Superoxide dismutase [Fe] (SODB) in Entamoeba histolytica

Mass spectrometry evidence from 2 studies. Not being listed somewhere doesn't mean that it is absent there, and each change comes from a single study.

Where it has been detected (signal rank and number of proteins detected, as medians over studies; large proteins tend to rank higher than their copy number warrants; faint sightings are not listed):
- cultured cells  no. 41 of 1800 (1 study)
- 3D intestinal model (Homo sapiens with Entamoeba histolytica)  no. 200 of 1200 (1 study)

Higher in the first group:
- Entamoeba histolytica infection vs uninfected — 3D intestinal tissue model of human colon — quantified only in infected (n=3)